ANKRD62, Ankyrin repeat domain-containing protein 62 in Homo sapiens

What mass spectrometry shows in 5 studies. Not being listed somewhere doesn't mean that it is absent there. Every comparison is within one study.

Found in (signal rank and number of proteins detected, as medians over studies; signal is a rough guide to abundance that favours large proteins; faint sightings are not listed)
decidua | #240 of 1900 (1 study)
chorionic villi | #460 of 1500 (1 study)
myotubes | #1000 of 4800 (1 study)
iPSC-derived cardiomyocytes | #3700 of 6000 (1 study)

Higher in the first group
primary human myotubes differentiated in culture from skeletal muscle myoblasts in serum-free medium; day 10 vs day 1 of differentiation, without IGF1: 1.9× (n=4)
primary human myotubes differentiated in culture from skeletal muscle myoblasts in serum-free medium; day 10 vs day 1 of differentiation, with IGF1: 1.5× (n=4)

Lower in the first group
human Calu-3 lung adenocarcinoma cells; ancestral SARS-CoV-2 (7 days) vs UV-inactivated ancestral virus: 1.4× (n=3)
human Calu-3 lung adenocarcinoma cells; ancestral SARS-CoV-2 (7 days) vs not infected: 2.2× (n=3)